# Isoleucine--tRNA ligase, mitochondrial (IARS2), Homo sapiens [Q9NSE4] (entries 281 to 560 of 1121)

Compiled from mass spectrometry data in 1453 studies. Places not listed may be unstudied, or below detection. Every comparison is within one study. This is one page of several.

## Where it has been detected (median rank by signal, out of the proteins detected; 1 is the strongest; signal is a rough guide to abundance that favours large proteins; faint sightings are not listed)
  cardiac microtissue  #570 of 3300 (1 study)
  Mono-Mac-6 cells  #770 of 6000 (1 study)
  LM2 cells  #860 of 7400 (1 study)
  transplanted colon organoids  #690 of 4700 (1 study)
  interventricular septum  #740 of 5400 (1 study)
  BT12 cells  #490 of 2400 (1 study)
  EA.hy926 cells  #890 of 7900 (2 studies, 840 to 940)
  Panc-1 cells  #740 of 5300 (9 studies, middle half 730 to 1200)
  pancreas  #680 of 4500 (5 studies, 600 to 1400)
  U1 cells (Homo sapiens with Human immunodeficiency virus 1)  #810 of 6400 (1 study)
  bronchial epithelial cells (Homo sapiens with Severe acute respiratory syndrome-related coronavirus)  #740 of 5400 (1 study)
  iPSC-derived microglia  #700 of 4800 (4 studies, 280 to 990)
  Huh7 cells  #860 of 7300 (10 studies, middle half 640 to 1300)
  SCaBER cells  #740 of 5400 (1 study)
  iPSC-derived cardioids  #690 of 4600 (1 study)
  Ishikawa cells  #740 of 5400 (2 studies, 510 to 980)
  nasal epithelium ALI culture  #670 of 4300 (1 study)
  C3A cells  #600 of 3400 (1 study)
  NB4 cells  #720 of 4900 (2 studies, 630 to 800)
  SiHa cells  #390 of 1400 (1 study)
  glioblastoma stem cells  #560 of 2900 (2 studies, 330 to 780)
  LNCaP cells  #730 of 5000 (8 studies, middle half 410 to 800)
  conventional CD4+ T cells  #560 of 3000 (1 study)
  pancreatic neuroendocrine neoplasm  #860 of 7000 (1 study)
  trophoblast stem cells  #750 of 5200 (2 studies, 440 to 1100)
  brown adipocytes  #570 of 3100 (1 study)
  NUGC cells  #490 of 2200 (1 study)
  SUM159PT cells  #780 of 5600 (6 studies, 270 to 2100)
  LP-1 cells  #940 of 8100 (1 study)
  RD cells  #920 of 7700 (2 studies, 390 to 1400)
  UMRC-2 cells  #510 of 2400 (1 study)
  PLB-985 cells  #800 of 5900 (1 study)
  Patu-T cells  #550 of 2800 (1 study)
  EOL-1 cells  #800 of 5900 (1 study)
  CD3+ T cells  #590 of 3100 (1 study)
  hippocampal graft (Homo sapiens with Mus musculus)  #920 of 7600 (1 study)
  endometrium  #660 of 4000 (1 study)
  HL-60 cells  #720 of 4600 (6 studies, 450 to 1600)
  RMG-1 cells  #530 of 2500 (1 study)
  iPSC-derived macrophages  #720 of 4500 (4 studies, 500 to 1300)
  sperm  #610 of 3300 (8 studies, middle half 320 to 760)
  MCF7-TR cells  #600 of 3100 (1 study)
  iris  #560 of 2800 (1 study)
  hepatocytes  #640 of 3500 (7 studies, 390 to 1200)
  liver  #730 of 4700 (20 studies, middle half 510 to 820)
  SaOS-2 cells  #780 of 5400 (2 studies, 770 to 800)
  THP-1 cells (Homo sapiens with Semliki Forest virus)  #750 of 4900 (1 study)
  right atrial appendage  #680 of 3900 (1 study)
  cardiac organoids  #780 of 5200 (2 studies, 710 to 850)
  heart  #640 of 3500 (4 studies, 290 to 1000)
  fibroblasts (Homo sapiens with human cytomegalovirus)  #880 of 6600 (1 study)
  liver metastasis  #910 of 7000 (1 study)
  tumor pericytes  #810 of 5600 (1 study)
  lung microvascular endothelial cells  #740 of 4600 (1 study)
  mesangial cells  #900 of 6800 (1 study)
  OPM-2 cells  #980 of 8100 (1 study)
  bronchial epithelial cells (Homo sapiens with Severe acute respiratory syndrome coronavirus 2)  #800 of 5400 (1 study)
  MFM223 and MDA-MB-231 cells  #910 of 6900 (1 study)
  T47D cells  #720 of 4300 (8 studies, middle half 310 to 770)
  U937 cells  #810 of 5400 (6 studies, 400 to 1100)
  hepatocyte spheroids  #620 of 3200 (3 studies, 500 to 690)
  CA1 region of hippocampus  #810 of 5300 (1 study)
  liver sinusoidal endothelial cells  #920 of 6800 (1 study)
  HEK293T cells  #800 of 5200 (47 studies, middle half 550 to 1000)
  peripheral blood mononuclear cells  #860 of 5900 (5 studies, 230 to 1700)
  HLE-B3 cells  #760 of 4600 (1 study)
  GAMG cells  #930 of 7000 (2 studies, 670 to 1200)
  microglia  #950 of 7200 (1 study)
  low-grade serous ovarian carcinoma cell lines  #830 of 5500 (1 study)
  JHOC-5 cells  #930 of 6900 (2 studies, 800 to 1000)
  ACH-3P cells  #570 of 2600 (1 study)
  KBM-7 cells  #980 of 7500 (1 study)
  ACHN cells  #660 of 3400 (1 study)
  A549-ACE2 cells (Homo sapiens with Severe acute respiratory syndrome-related coronavirus)  #850 of 5700 (1 study)
  skeletal muscle  #530 of 2200 (15 studies, middle half 450 to 810)
  SK-BR-3 cells  #850 of 5600 (3 studies, 140 to 2600)
  ERα-CALUX cells  #780 of 4700 (1 study)
  prostate  #780 of 4700 (2 studies, 690 to 870)
  colon mucosa  #700 of 3700 (4 studies, 570 to 840)
  glioma stem cells  #970 of 7000 (3 studies, 960 to 1400)
  SiHa cells (Homo sapiens with Human papillomavirus type 16)  #720 of 3900 (1 study)
  metastatic tumor  #530 of 2100 (1 study)
  RS4;11 cells  #880 of 5800 (1 study)
  HCT116 cells  #840 of 5300 (33 studies, middle half 660 to 960)
  MDA-MB-231 cells  #790 of 4600 (36 studies, middle half 540 to 1200)
  glioblastoma cells  #930 of 6400 (5 studies, 350 to 1700)
  LS174T cells  #800 of 4700 (2 studies, 660 to 940)
  WaGa cells (Homo sapiens with Merkel cell polyomavirus)  #760 of 4200 (1 study)
  PL45 cells  #580 of 2500 (1 study)
  granulosa cells  #740 of 4000 (4 studies, 400 to 1500)
  placental villi  #670 of 3200 (1 study)
  K562 cells  #910 of 5900 (23 studies, middle half 620 to 1200)
  embryoid bodies  #1000 of 7200 (1 study)
  chorionic villi  #330 of 770 (1 study)
  KG-1a cells  #920 of 6000 (1 study)
  HFF cells infected with parasites (Toxoplasma gondii with Homo sapiens)  #750 of 4000 (1 study)
  bone marrow mesenchymal stromal cells  #830 of 4800 (2 studies, 760 to 890)
  SW480 cells  #970 of 6700 (8 studies, middle half 530 to 1100)
  Caki-2 cells  #680 of 3300 (1 study)
  BeWo b30 cells  #760 of 4000 (1 study)
  iPSC-derived podocytes  #700 of 3400 (1 study)
  LUHMES cells  #830 of 4700 (2 studies, 610 to 1000)
  PC-3 and PC-3M cells  #620 of 2600 (1 study)
  iPSC-derived astrocytes (Homo sapiens with JC polyomavirus)  #1000 of 7600 (1 study)
  epidermal keratinocytes  #650 of 2900 (3 studies, 310 to 1400)
  N/TERT keratinocytes  #830 of 4700 (1 study)
  THP-1 cells  #810 of 4400 (20 studies, middle half 560 to 1100)
  2102Ep cells  #690 of 3200 (1 study)
  Ewing sarcoma cells  #1000 of 7300 (1 study)
  umbilical vein endothelial cells  #910 of 5600 (4 studies, 650 to 1900)
  HFFF-TERT fibroblasts (Homo sapiens with Vaccinia virus)  #1000 of 6900 (2 studies)
  THP-1 cells (Homo sapiens with Mycobacterium marinum)  #670 of 3100 (1 study)
  HFFF-TERT fibroblasts  #1000 of 6900 (2 studies, 990 to 1000)
  NCI-H838 cells  #690 of 3100 (1 study)
  Kasumi-1 cells  #820 of 4500 (3 studies, 770 to 1000)
  limbal epithelial stem cells  #780 of 4100 (1 study)
  H441 cells  #1100 of 7600 (3 studies, 680 to 1200)
  pluripotent stem cell-derived neurons  #780 of 4100 (1 study)
  hESC-derived organoids  #1000 of 7200 (1 study)
  Expi293F cells  #720 of 3400 (1 study)
  IGROV1 cells  #880 of 5200 (1 study)
  retina  #790 of 4100 (2 studies, 560 to 1000)
  bone marrow mesenchymal stem cells  #920 of 5500 (2 studies, 600 to 1200)
  NCI-H1975 cells  #910 of 5500 (2 studies, 520 to 1300)
  renal proximal tubular epithelial cells  #1100 of 7500 (1 study)
  colon organoids  #720 of 3300 (3 studies, 320 to 1500)
  T-REx-293 cells  #1000 of 7100 (2 studies)
  triple-negative breast cancer cells  #600 of 2300 (1 study)
  Capan-2 cells  #620 of 2400 (3 studies, 430 to 680)
  MCF-7 cells  #830 of 4400 (34 studies, middle half 570 to 1300)
  LNCaP-abl cells  #540 of 1900 (1 study)
  B-ALL cells  #540 of 1800 (1 study)
  U2OS cells  #880 of 4800 (20 studies, middle half 660 to 1200)
  COR-L24 cells  #1200 of 8500 (1 study)
  AML cells  #970 of 5800 (4 studies, 310 to 1600)
  colorectal tumor  #810 of 4000 (5 studies, 580 to 1400)
  brainstem  #810 of 4000 (1 study)
  renal proximal tubular epithelial cells (Homo sapiens with BK polyomavirus)  #1100 of 7500 (1 study)
  regulatory T cells  #710 of 3100 (1 study)
  induced neurons  #980 of 5900 (5 studies, 190 to 1400)
  bronchial epithelial cells  #870 of 4600 (2 studies, 730 to 1000)
  patient-derived glioblastoma cells  #820 of 4100 (1 study)
  HepaRG cells  #600 of 2200 (3 studies, 520 to 840)
  macrophages  #770 of 3600 (2 studies, 680 to 870)
  HPNE cells  #900 of 4900 (1 study)
  AGS cells  #940 of 5300 (3 studies, 850 to 1200)
  SU-DIPGXIII cells  #660 of 2600 (1 study)
  entorhinal cortex  #900 of 4800 (1 study)
  breast  #850 of 4200 (4 studies, 540 to 1400)
  CD4+ CAR-T cells  #930 of 5100 (1 study)
  midbrain organoids  #1000 of 6300 (1 study)
  NCI-H2030 cells  #980 of 5600 (2 studies, 940 to 1000)
  fibroblasts (Homo sapiens with Murine respirovirus)  #1100 of 7300 (1 study)
  NCI-H23 cells  #1000 of 6100 (2 studies, 550 to 1500)
  skin organoid epidermis  #1100 of 7100 (1 study)
  HEK293 cells  #1000 of 5900 (49 studies, middle half 710 to 1300)
  bone marrow stromal stem cells  #800 of 3700 (1 study)
  iPSC-derived neurons  #1100 of 6800 (6 studies, 530 to 1700)
  exocrine pancreas parenchyma  #660 of 2500 (1 study)
  RERF-LC-KJ cells  #760 of 3300 (1 study)
  HaCaT cells  #660 of 2500 (9 studies, middle half 520 to 970)
  C-28/I2 cells  #820 of 3800 (1 study)
  MNT-1 cells  #1000 of 5800 (2 studies, 600 to 1400)
  intrahepatic cholangiocarcinoma cell lines  #690 of 2700 (1 study)
  PL-21 cells  #1000 of 5700 (1 study)
  fibroblasts  #1000 of 5700 (6 studies, 500 to 1800)
  A375R cells  #1000 of 5600 (1 study)
  H460 cells  #920 of 4800 (2 studies, 600 to 1200)
  exocrine pancreas  #1000 of 5800 (2 studies, 540 to 1500)
  hepatocyte-like cells  #760 of 3300 (1 study)
  T24 cells  #1000 of 5700 (3 studies, 540 to 1800)
  adrenal gland  #1100 of 6300 (3 studies, 640 to 1200)
  perirhinal cortex  #940 of 4900 (1 study)
  QH cells  #800 of 3500 (1 study)
  thoracic aorta  #1100 of 6800 (1 study)
  HFF-1 cells (Homo sapiens with Human betaherpesvirus 5)  #960 of 5100 (1 study)
  hippocampus  #870 of 4100 (4 studies, 830 to 1100)
  OE33 cells  #920 of 4600 (2 studies, 670 to 1200)
  skeletal muscle fibers  #650 of 2300 (6 studies, 480 to 820)
  SET-2 cells  #1000 of 5900 (1 study)
  aortic smooth muscle cells  #990 of 5300 (1 study)
  BJ fibroblasts  #680 of 2500 (1 study)
  monocytes (Homo sapiens with Zika virus)  #730 of 2800 (1 study)
  CD4+ T cells  #990 of 5200 (4 studies, 760 to 1300)
  breast cell lines  #670 of 2300 (1 study)
  BT40 cells  #940 of 4600 (1 study)
  medulloblastoma  #1200 of 7700 (2 studies, 970 to 1500)
  UM-UC-3 cells  #890 of 4100 (2 studies, 820 to 960)
  bone marrow  #860 of 3800 (2 studies, 800 to 920)
  diffuse intrinsic pontine glioma cells  #710 of 2600 (1 study)
  primary hepatocytes  #980 of 4900 (3 studies, 920 to 990)
  epithelium overlying fibroblastic foci  #700 of 2500 (1 study)
  WI-38 cells  #710 of 2500 (1 study)
  BE(2)-C cells  #1000 of 5400 (2 studies, 910 to 1200)
  cerebellum  #860 of 3700 (5 studies, 410 to 1400)
  U-87 MG cells  #1000 of 5200 (4 studies, 910 to 1600)
  HAP1 cells  #1200 of 7000 (12 studies, middle half 810 to 1800)
  HT-29 cells  #1200 of 7100 (6 studies, 690 to 1600)
  skin fibroblasts  #900 of 4100 (9 studies, middle half 660 to 1000)
  astrocytes  #890 of 4000 (3 studies, 300 to 1300)
  endothelial colony forming cells  #1300 of 8300 (1 study)
  LN-229 cells  #760 of 2900 (1 study)
  KM12 cells  #1100 of 5500 (2 studies, 320 to 1800)
  testis  #890 of 3900 (2 studies, 460 to 1300)
  pancreatic ductal adenocarcinoma xenograft (Homo sapiens with Mus musculus)  #760 of 2800 (1 study)
  JeKo-1 cells  #1100 of 5500 (1 study)
  brain  #980 of 4700 (5 studies, 890 to 1600)
  iPSC-derived endothelial cells  #1200 of 6700 (1 study)
  melanoma  #1200 of 7300 (3 studies, 500 to 2000)
  myocardium  #770 of 2800 (1 study)
  HK-2 cells (Homo sapiens with Severe acute respiratory syndrome coronavirus 2)  #960 of 4300 (1 study)
  MOLM-13 cells  #1000 of 4800 (4 studies, 810 to 1600)
  JSQ-3 cells  #830 of 3300 (1 study)
  cerebral organoids  #1100 of 5400 (9 studies, middle half 630 to 1200)
  ARPE-19 cells  #1200 of 6600 (2 studies, 570 to 1800)
  hCMEC/D3 cells  #1100 of 5500 (2 studies, 680 to 1500)
  intestinal organoid monolayers (Homo sapiens with microbial community)  #1200 of 6300 (1 study)
  SW480 and SW620 cells  #890 of 3700 (1 study)
  embryonic stem cells  #1200 of 7100 (6 studies, 890 to 1700)
  monocyte-derived macrophages  #920 of 3900 (10 studies, middle half 780 to 990)
  ReN-derived astrocytes  #710 of 2300 (1 study)
  trophectoderm-like cells  #1400 of 8600 (1 study)
  lung  #940 of 4000 (8 studies, middle half 570 to 1500)
  MOLT-4 cells  #1100 of 5600 (2 studies, 890 to 1300)
  A431 cells  #1200 of 6200 (4 studies, 850 to 1400)
  PeTa cells  #900 of 3700 (1 study)
  NLF cells  #890 of 3600 (1 study)
  colon  #980 of 4300 (8 studies, middle half 710 to 1400)
  HUVEC-CS cells  #1100 of 5900 (1 study)
  Ramos cells  #1100 of 5500 (4 studies, 960 to 1300)
  lentoid bodies  #1400 of 8700 (1 study)
  RKO cells  #1100 of 5600 (8 studies, middle half 840 to 1200)
  HD-MB03 cells  #990 of 4300 (2 studies, 810 to 1200)
  NBL-S cells  #940 of 3900 (1 study)
  QBI-293 cells  #1300 of 7000 (1 study)
  SK-MEL-2 cells  #1200 of 6600 (1 study)
  HBEC3-KT cells  #1000 of 4600 (1 study)
  iPS cells  #950 of 3800 (4 studies, 880 to 2500)
  ileum  #910 of 3500 (1 study)
  neuroblastoma cells  #940 of 3800 (1 study)
  H1944 cells  #790 of 2700 (1 study)
  bile duct  #1000 of 4600 (1 study)
  HEK293 Flp-In cells  #1400 of 8400 (1 study)
  RD cells (Homo sapiens with Enterovirus A71)  #790 of 2600 (1 study)
  MDA-MB-415 cells  #980 of 4000 (1 study)
  MKL-1 cells (Homo sapiens with Merkel cell polyomavirus)  #970 of 3900 (1 study)
  trophectoderm stem cells  #850 of 3000 (1 study)
  MM.1S cells  #1200 of 5600 (8 studies, middle half 700 to 1400)
  foreskin fibroblasts  #850 of 3000 (3 studies, 570 to 1100)
  induced regulatory T cells  #920 of 3500 (1 study)
  NIH:OVCAR-3 cells  #1100 of 4900 (1 study)
  Jurkat cells  #1200 of 6200 (17 studies, middle half 870 to 1500)
  temporal cortex  #1100 of 4800 (2 studies)
  H292 cells  #640 of 1700 (1 study)
  substantia nigra  #1100 of 4800 (3 studies, 910 to 1200)
  SK-HEP-1 cells  #950 of 3600 (1 study)
  subcutaneous adipose tissue  #880 of 3100 (4 studies, 610 to 2400)
  glioblastoma tumor  #880 of 3100 (1 study)
  Caki-1 cells  #830 of 2800 (2 studies, 760 to 900)
  pancreatic tumor  #1100 of 5100 (4 studies, 570 to 1200)
  mesenchymal stem cells  #1100 of 4800 (4 studies, 900 to 1600)
  placenta  #720 of 2100 (2 studies, 530 to 910)
  imBMEP-A cells  #940 of 3500 (1 study)
  SNU-387 cells  #1300 of 6300 (2 studies)
  AC16 cells (Homo sapiens with Severe acute respiratory syndrome coronavirus 2)  #1000 of 4400 (1 study)
  HEL92.1.7 cells  #1200 of 5800 (1 study)
  induced pluripotent stem cells  #1400 of 7200 (19 studies, middle half 1200 to 1600)
  aortic endothelial cells  #1300 of 6100 (2 studies, 760 to 1700)
  visceral adipose tissue  #760 of 2300 (3 studies, 620 to 940)
  air-liquid interface bronchial epithelial cultures (Homo sapiens with Rhinovirus C)  #700 of 1900 (1 study)
  HCC827 cells  #1100 of 4500 (2 studies, 610 to 1500)
  thyroid gland  #1000 of 4100 (2 studies, 650 to 1400)
  pancreatic stellate cells  #840 of 2800 (2 studies, 820 to 870)
  HUVEC  #1300 of 6000 (7 studies, 760 to 2000)
  SD-1 cells  #1200 of 5700 (1 study)
  Hs 766T cells  #790 of 2400 (2 studies, 660 to 920)
  ileal surface epithelium  #530 of 1100 (1 study)
  UT-7 cells  #1200 of 5900 (1 study)
  HPAC cells  #800 of 2400 (3 studies, 380 to 920)
  dermal fibroblasts  #1200 of 5700 (9 studies, middle half 1100 to 1500)